**Homo sapiens RNA-binding protein Raly (RALY) (entries 1 to 286 of 1147)**

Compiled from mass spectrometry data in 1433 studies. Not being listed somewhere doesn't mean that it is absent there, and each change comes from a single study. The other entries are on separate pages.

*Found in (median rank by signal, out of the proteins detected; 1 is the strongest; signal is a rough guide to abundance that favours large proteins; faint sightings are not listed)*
• VL-17A cells; rank 92 of 6100 (1 study)
• ventricular zone; rank 72 of 2600 (1 study)
• N/TERT-1 keratinocytes; rank 120 of 6900 (1 study)
• RCC4 cells; rank 120 of 6300 (1 study)
• OMM2.3 cells; rank 89 of 3300 (1 study)
• cortical plate; rank 79 of 2600 (1 study)
• Calu-3 cells; rank 150 of 7400 (2 studies, 70 to 230)
• iPSC-derived cardioids; rank 120 of 4600 (1 study)
• SEM cells; rank 170 of 8100 (1 study)
• SW1463 cells; rank 200 of 8600 (1 study)
• MDA-MB-435 cells; rank 100 of 2000 (1 study)
• medulloblastoma tumor; rank 220 of 8300 (1 study)
• COR-L24 cells; rank 230 of 8500 (1 study)
• gastric cancer cell lines; rank 220 of 7500 (1 study)
• diffuse intrinsic pontine glioma cells; rank 130 of 2600 (1 study)
• Huh7 cells (Homo sapiens with MERS coronavirus); rank 220 of 6900 (1 study)
• CD34+ hematopoietic stem/progenitor cells; rank 220 of 7000 (1 study)
• mesangial cells; rank 220 of 6800 (1 study)
• Huh7 cells (Homo sapiens with SARS coronavirus); rank 220 of 6500 (1 study)
• iPSC-derived cardiac cells; rank 230 of 6800 (1 study)
• SK-MEL-28 cells; rank 230 of 7000 (2 studies, 180 to 290)
• Huh7 cells (Homo sapiens with Severe acute respiratory syndrome coronavirus 2); rank 240 of 5900 (2 studies, 120 to 350)
• rectal cancer; rank 200 of 4000 (1 study)
• T-ALL cells; rank 220 of 4800 (2 studies, 180 to 260)
• breast cell lines; rank 150 of 2300 (1 study)
• TT cells; rank 280 of 8100 (1 study)
• 1411H cells; rank 140 of 2100 (1 study)
• HSC-6 cells; rank 180 of 3200 (1 study)
• SiHa cells (Homo sapiens with Human papillomavirus type 16); rank 210 of 3900 (1 study)
• H441 cells; rank 300 of 7600 (3 studies, 140 to 400)
• AML blasts; rank 260 of 5800 (2 studies, 190 to 330)
• teratoma; rank 200 of 3400 (1 study)
• MD55A3 cells; rank 300 of 7700 (1 study)
• mammary xenograft tumor (Homo sapiens with Mus musculus); rank 310 of 8100 (1 study)
• NCI-H660 cells; rank 340 of 9500 (1 study)
• skin tumor; rank 210 of 3500 (2 studies, 140 to 280)
• mobilized peripheral blood CD34+ cells; rank 320 of 8300 (1 study)
• neurons; rank 280 of 5800 (1 study)
• Caco-2 cells (Homo sapiens with Severe acute respiratory syndrome coronavirus 2); rank 260 of 5100 (4 studies, 170 to 610)
• SU.86.86 cells; rank 320 of 7900 (1 study)
• OCI cells; rank 200 of 2900 (1 study)
• MM.1S cells; rank 280 of 5600 (8 studies, middle half 230 to 480)
• 293T cells (Homo sapiens with Severe acute respiratory syndrome coronavirus 2); rank 320 of 7600 (1 study)
• MOLT-4 cells; rank 280 of 5600 (2 studies, 230 to 340)
• OVSAHO cells; rank 270 of 5000 (1 study)
• CD8+ CAR-T cells; rank 300 of 6400 (1 study)
• telencephalic organoids; rank 290 of 5900 (1 study)
• iPSC-derived neural cells; rank 350 of 8300 (1 study)
• double-positive cells; rank 300 of 5800 (1 study)
• leukemic stem/progenitor cells; rank 350 of 7800 (1 study)
• neural progenitor cells; rank 320 of 6500 (4 studies, 240 to 480)
• brainstem organoids; rank 220 of 3000 (1 study)
• patient-derived glioblastoma cells; rank 260 of 4100 (1 study)
• induced neurons; rank 310 of 5900 (5 studies, 110 to 810)
• iPSC-derived astrocytes (Homo sapiens with JC polyomavirus); rank 360 of 7600 (1 study)
• iPSC-derived dopaminergic neurons; rank 380 of 8800 (1 study)
• AGS cells; rank 300 of 5300 (3 studies, 250 to 300)
• CuFi-5 cells; rank 250 of 3700 (1 study)
• SK-MEL-2 cells; rank 340 of 6600 (1 study)
• thymus; rank 230 of 3100 (1 study)
• 1321N1 cells; rank 440 of 11000 (1 study)
• B-ALL cells; rank 180 of 1800 (1 study)
• HepG2 cells; rank 330 of 5800 (21 studies, middle half 220 to 620)
• SW480 cells; rank 350 of 6500 (9 studies, middle half 230 to 370)
• JHOC-5 cells; rank 360 of 6900 (2 studies, 250 to 470)
• K029A cells; rank 350 of 6600 (1 study)
• proximal tubular epithelial cells; rank 350 of 6400 (1 study)
• OPM-2 cells; rank 390 of 8100 (1 study)
• iPSC-derived midbrain progenitor cells; rank 360 of 6700 (1 study)
• peripheral blood AML blasts; rank 330 of 5500 (1 study)
• vertebra; rank 340 of 5700 (1 study)
• LP-1 cells; rank 410 of 8100 (1 study)
• prostate cancer cells; rank 300 of 4500 (4 studies, 160 to 460)
• ME-1 cells; rank 340 of 5800 (1 study)
• SK-OV-3 cells; rank 280 of 3900 (5 studies, 200 to 910)
• PL-21 cells; rank 350 of 5700 (1 study)
• Huh7 cells; rank 380 of 6900 (13 studies, middle half 300 to 510)
• TIG-3 cells; rank 380 of 6700 (1 study)
• BT-20 cells; rank 360 of 6000 (2 studies, 250 to 480)
• vertebra bone marrow; rank 350 of 5400 (1 study)
• BPH1 cells; rank 190 of 1600 (1 study)
• iPSC-derived podocytes; rank 280 of 3400 (1 study)
• melanoma tumor; rank 250 of 2700 (1 study)
• SH-SY5Y cells; rank 400 of 7100 (16 studies, middle half 320 to 460)
• ovarian carcinoma; rank 320 of 4400 (1 study)
• low-grade serous ovarian carcinoma cell lines; rank 360 of 5500 (1 study)
• peripheral blood leukemia cells; rank 370 of 5600 (3 studies, 320 to 480)
• LGG275 astrocytoma cells; rank 360 of 5300 (1 study)
• Calu-3 cells (Homo sapiens with Severe acute respiratory syndrome coronavirus 2); rank 420 of 7400 (4 studies, 120 to 840)
• NT2 cells; rank 380 of 6100 (2 studies, 340 to 430)
• pancreatic stellate cells; rank 320 of 4200 (1 study)
• QBI-293 cells; rank 410 of 7000 (1 study)
• CD4+ CAR-T cells; rank 350 of 5100 (1 study)
• metastatic pancreatic ductal adenocarcinoma tumor; rank 420 of 7000 (1 study)
• THP-1 macrophages (Homo sapiens with Vaccinia virus); rank 420 of 7200 (1 study)
• WM239A cells; rank 420 of 7200 (1 study)
• umbilical cord blood; rank 230 of 2200 (1 study)
• Merkel cell carcinoma xenograft tumor (Homo sapiens with Mus musculus); rank 520 of 11000 (1 study)
• bone marrow leukemic blasts; rank 230 of 2200 (1 study)
• AML cells; rank 380 of 5800 (4 studies, 220 to 1400)
• HT-29 cells; rank 430 of 7100 (6 studies, 190 to 630)
• pancreas; rank 370 of 5400 (4 studies, 310 to 990)
• MFM223 and MDA-MB-231 cells; rank 420 of 6900 (1 study)
• RD cells; rank 450 of 7700 (2 studies, 320 to 580)
• iPSC-derived endothelial cells; rank 420 of 6700 (1 study)
• glioblastoma stem cells; rank 280 of 2900 (2 studies, 190 to 370)
• Caco-2 cells; rank 370 of 5200 (5 studies, 180 to 940)
• osteosarcoma cells; rank 430 of 7100 (1 study)
• KCNR cells; rank 480 of 8700 (1 study)
• LS1034 cells; rank 460 of 7900 (1 study)
• peripheral blood mononuclear cells; rank 400 of 5900 (5 studies, 180 to 640)
• RH36 cells; rank 340 of 4300 (1 study)
• IGROV1 cells; rank 370 of 5200 (1 study)
• HSMM-C3 cells; rank 330 of 4100 (1 study)
• Ewing sarcoma cells; rank 440 of 7300 (1 study)
• iPSC-derived neural stem cells (Homo sapiens with Zika virus); rank 200 of 1500 (1 study)
• Flp-In 293 cells; rank 460 of 7700 (1 study)
• GSC456 glioblastoma stem cells; rank 440 of 7000 (1 study)
• MCF7 and T47D cells; rank 460 of 7400 (1 study)
• cerebral organoids; rank 400 of 5400 (9 studies, middle half 340 to 940)
• LNCaP AI cells; rank 440 of 6700 (1 study)
• NCI-H23 cells; rank 400 of 5400 (2 studies, 260 to 530)
• 451Lu cells; rank 340 of 4000 (1 study)
• U1 cells (Homo sapiens with Human immunodeficiency virus 1); rank 440 of 6400 (1 study)
• OECM-1 cells; rank 440 of 6700 (1 study)
• SKOV3-IP1 cells; rank 430 of 6300 (1 study)
• PEO1 cells; rank 430 of 6300 (1 study)
• HEL92.1.7 cells; rank 420 of 5800 (1 study)
• medulloblastoma; rank 490 of 7700 (2 studies, 210 to 760)
• PeTa cells; rank 340 of 3700 (1 study)
• OE19 cells; rank 320 of 3200 (1 study)
• dermal microvascular endothelial cells; rank 460 of 6700 (2 studies, 260 to 650)
• chronic lymphocytic leukemia cells; rank 340 of 3800 (3 studies, 280 to 460)
• KM12 cells; rank 420 of 5500 (2 studies, 340 to 490)
• Ramos cells; rank 380 of 4500 (5 studies, 230 to 1800)
• iPSC-derived neurons; rank 460 of 6800 (6 studies, 220 to 630)
• AMO-1 cells; rank 360 of 3900 (2 studies, 140 to 570)
• tumor; rank 450 of 6200 (1 study)
• regulatory T cells; rank 320 of 3100 (1 study)
• NBL-S cells; rank 360 of 3900 (1 study)
• JeKo-1 cells; rank 430 of 5500 (1 study)
• ML-2 cells; rank 440 of 5800 (1 study)
• ERα-CALUX cells; rank 400 of 4700 (1 study)
• RS4;11 cells; rank 440 of 5800 (1 study)
• LS180 cells; rank 610 of 11000 (1 study)
• monocytes (Homo sapiens with Zika virus); rank 320 of 2800 (1 study)
• KYSE-270 cells; rank 540 of 8300 (1 study)
• bone marrow; rank 370 of 3800 (2 studies, 330 to 410)
• CD4+ T cells; rank 430 of 5200 (4 studies, 130 to 490)
• C3A cells; rank 350 of 3400 (1 study)
• SW620 cells; rank 430 of 5000 (6 studies, 300 to 490)
• stem cell-derived cerebral organoids; rank 450 of 5600 (1 study)
• intermediate monocytes; rank 390 of 4100 (1 study)
• H460 cells; rank 420 of 4800 (2 studies, 380 to 450)
• KMS-34 cells; rank 410 of 4700 (1 study)
• CD3+ T cells; rank 340 of 3100 (1 study)
• synovial membrane; rank 510 of 7000 (1 study)
• SCC-25 cells; rank 350 of 3300 (1 study)
• hESC-derived organoids; rank 520 of 7200 (1 study)
• EGI-1 cells; rank 470 of 5800 (1 study)
• peripheral blood leukocytes; rank 390 of 4100 (1 study)
• ALL-SIL cells; rank 360 of 3300 (1 study)
• neuroepithelial stem cells; rank 350 of 3200 (1 study)
• spleen; rank 350 of 3200 (1 study)
• giant cell tumor of bone cells; rank 530 of 7000 (1 study)
• T-REx-293 cells; rank 530 of 7100 (2 studies, 400 to 660)
• kidney organoids; rank 390 of 3800 (2 studies, 43 to 740)
• SF188 cells; rank 330 of 2800 (1 study)
• CD4+CCR6+ T cells; rank 440 of 5000 (1 study)
• embryonic stem cells; rank 530 of 7100 (6 studies, 180 to 850)
• SKM-1 cells; rank 490 of 6000 (1 study)
• lung adenocarcinoma cells; rank 480 of 5600 (3 studies, 190 to 760)
• A549 cells (Homo sapiens with Influenza B virus); rank 470 of 5300 (1 study)
• KM12L4a cells; rank 480 of 5600 (1 study)
• H1299 cells; rank 550 of 7300 (3 studies, 390 to 1800)
• trophectoderm-like cells; rank 600 of 8600 (1 study)
• embryoid bodies; rank 550 of 7200 (1 study)
• SK-N-BE(2) cells (Homo sapiens with Human alphaherpesvirus 3); rank 480 of 5600 (1 study)
• P12-ICHIKAWA cells; rank 370 of 3300 (1 study)
• NLF cells; rank 390 of 3600 (1 study)
• WaGa cells (Homo sapiens with Merkel cell polyomavirus); rank 420 of 4200 (1 study)
• MAST109 cells; rank 610 of 8700 (1 study)
• bone marrow plasma cells; rank 460 of 4900 (2 studies, 380 to 540)
• H1792 cells; rank 350 of 2900 (1 study)
• T2 cells; rank 450 of 4700 (1 study)
• NCI-H2030 cells; rank 490 of 5600 (2 studies)
• ABC-1 cells; rank 380 of 3300 (1 study)
• colorectal adenoma; rank 470 of 5200 (2 studies, 450 to 500)
• choroid plexus organoids; rank 520 of 6300 (1 study)
• neural stem cell spheroids; rank 340 of 2600 (1 study)
• HSB-2 cells; rank 380 of 3300 (1 study)
• hCMEC/D3 cells; rank 490 of 5500 (2 studies, 230 to 750)
• AC16 cells (Homo sapiens with Severe acute respiratory syndrome coronavirus 2); rank 440 of 4400 (1 study)
• microglia; rank 560 of 7200 (1 study)
• Mast97 cells; rank 620 of 8700 (1 study)
• midbrain organoids; rank 440 of 4400 (2 studies, 380 to 500)
• CCRF-CEM cells; rank 400 of 3600 (1 study)
• SUP-T1 cells; rank 350 of 2700 (2 studies, 300 to 400)
• luminal progenitor cells; rank 520 of 5800 (1 study)
• Hs 578T cells; rank 510 of 5600 (2 studies, 480 to 540)
• SK-N-SH cells; rank 390 of 3300 (1 study)
• brain organoids (Homo sapiens with Oropouche virus); rank 490 of 5200 (1 study)
• HMy2.C1R cells; rank 600 of 7700 (1 study)
• colon organoids; rank 480 of 4800 (2 studies, 450 to 500)
• cultured cancer cells; rank 630 of 8300 (1 study)
• ES-2 cells; rank 480 of 4800 (1 study)
• SNU-423 cells; rank 560 of 6600 (1 study)
• CD34+ bone marrow cells; rank 440 of 4100 (1 study)
• KG-1a cells; rank 530 of 6000 (1 study)
• podocytes; rank 370 of 2900 (1 study)
• HepAD38 cells; rank 460 of 4400 (1 study)
• Jurkat cells; rank 490 of 5000 (18 studies, middle half 250 to 960)
• SCC13 cells; rank 460 of 4400 (1 study)
• iPSC-derived neural stem cells (Homo sapiens with Dengue virus); rank 270 of 1500 (1 study)
• SD-1 cells; rank 530 of 5700 (1 study)
• pelvis bone marrow; rank 520 of 5500 (1 study)
• monocytes; rank 380 of 2900 (4 studies, 300 to 620)
• OV231 cells; rank 590 of 7200 (1 study)
• thyroid gland; rank 440 of 4000 (3 studies, 410 to 670)
• HaCaT cells (Homo sapiens with Human alphaherpesvirus 1); rank 530 of 5800 (1 study)
• epidermal keratinocytes; rank 380 of 2900 (3 studies, 320 to 900)
• MCF7-TR cells; rank 250 of 1300 (1 study)
• HK-2 cells (Homo sapiens with Severe acute respiratory syndrome coronavirus 2); rank 460 of 4300 (1 study)
• valve interstitial cells; rank 610 of 7600 (1 study)
• D283 Med cells; rank 690 of 9600 (1 study)
• pancreatic cancer cells; rank 560 of 6300 (3 studies, 380 to 1900)
• K562 cells; rank 550 of 5900 (23 studies, middle half 470 to 680)
• SNU-C5 cells (Homo sapiens with Escherichia coli); rank 680 of 9100 (1 study)
• naive B cells; rank 410 of 3300 (2 studies, 280 to 540)
• A2780 cells; rank 560 of 6100 (4 studies, 510 to 940)
• HUVEC-CS cells; rank 550 of 5900 (1 study)
• CHME3 cells; rank 440 of 3800 (1 study)
• Ewing sarcoma xenograft tumors (Homo sapiens with Mus musculus); rank 540 of 5600 (1 study)
• differentiated neurons; rank 410 of 3200 (1 study)
• KARPAS-45 cells; rank 420 of 3400 (1 study)
• KURAMOCHI cells; rank 520 of 5100 (1 study)
• SeAx cells; rank 430 of 3500 (1 study)
• OMM2.5 cells; rank 420 of 3400 (1 study)
• metastatic tumor; rank 330 of 2100 (1 study)
• iPSC-derived astrocytes; rank 600 of 6800 (4 studies, 420 to 810)
• HPB-ALL cells; rank 420 of 3200 (1 study)
• pancreatic neuroendocrine neoplasm; rank 620 of 7000 (1 study)
• liver metastasis; rank 620 of 7000 (1 study)
• SUIT-2.028 cells; rank 310 of 1700 (1 study)
• SK-N-SH cells (Homo sapiens with Japanese encephalitis virus); rank 420 of 3200 (1 study)
• BE(2)-C cells; rank 550 of 5400 (2 studies, 530 to 570)
• A549-hACE2 cells; rank 610 of 6700 (1 study)
• NB4 cells; rank 520 of 4900 (2 studies, 410 to 630)
• conventional CD4+ T cells; rank 410 of 3000 (1 study)
• ARPE-19 cells; rank 610 of 6600 (2 studies, 510 to 700)
• SNU-C5 cells; rank 670 of 8000 (1 study)
• Flp-In T-REx 293 cells; rank 690 of 8300 (1 study)
• PSN1 cells; rank 710 of 8900 (1 study)
• A549-hACE2 cells (Homo sapiens with Severe acute respiratory syndrome coronavirus 2); rank 620 of 6700 (1 study)
• H9 embryonic stem cells; rank 510 of 4600 (1 study)
• HUVEC; rank 610 of 6500 (5 studies, 410 to 770)
• RPMI-8226 cells; rank 530 of 4900 (3 studies, 400 to 730)
• kidney tubular epithelial cells; rank 730 of 9200 (1 study)
• VCaP cells; rank 600 of 6300 (2 studies, 280 to 920)
• HK-2 cells; rank 520 of 4600 (2 studies, 450 to 590)
• RKO cells; rank 520 of 4700 (8 studies, middle half 340 to 800)
• THP-1 cells; rank 510 of 4400 (19 studies, middle half 420 to 860)
• EOL-1 cells; rank 590 of 5900 (1 study)
• mature monocyte-derived dendritic cells (Homo sapiens with human herpesvirus 1); rank 470 of 3800 (1 study)
• Burkitt lymphoma tumor; rank 540 of 4900 (1 study)
• pluripotent stem cell-derived neurons; rank 490 of 4100 (1 study)
• endothelial colony forming cells; rank 700 of 8300 (1 study)
• KM12SM cells; rank 630 of 6700 (1 study)
• MV4-11 cells; rank 640 of 6700 (5 studies, 480 to 770)
• 143B cells; rank 520 of 4500 (1 study)
• Kasumi-1 cells; rank 550 of 5000 (2 studies, 410 to 700)
• astrocytes (Homo sapiens with Human immunodeficiency virus 1 with Severe acute respiratory syndrome coronavirus 2); rank 580 of 5600 (1 study)
• SK-N-BE(2)-C cells; rank 540 of 4700 (1 study)
• HD-MB03 cells; rank 510 of 4300 (2 studies, 370 to 660)
• HL-60 cells; rank 530 of 4600 (6 studies, 250 to 640)
• RD cells (Homo sapiens with Enterovirus A71); rank 400 of 2600 (1 study)
• neuroblastoma cells; rank 410 of 2700 (2 studies, 360 to 460)
• pancreatic tumor epithelium; rank 450 of 3200 (1 study)
• OKF6/TERT1 cells; rank 510 of 4100 (1 study)
• mature monocyte-derived dendritic cells; rank 490 of 3800 (1 study)
• ChiPS4 cells; rank 490 of 3900 (1 study)
• KG-1 cells; rank 620 of 6000 (1 study)
• U2OS cells; rank 560 of 5000 (19 studies, middle half 420 to 960)
• liver sinusoidal endothelial cells; rank 660 of 6800 (1 study)
• intracellular in epithelial cells (Pseudomonas aeruginosa with Homo sapiens); rank 520 of 4200 (1 study)
• OVCAR-3 cells; rank 680 of 7300 (3 studies, 450 to 690)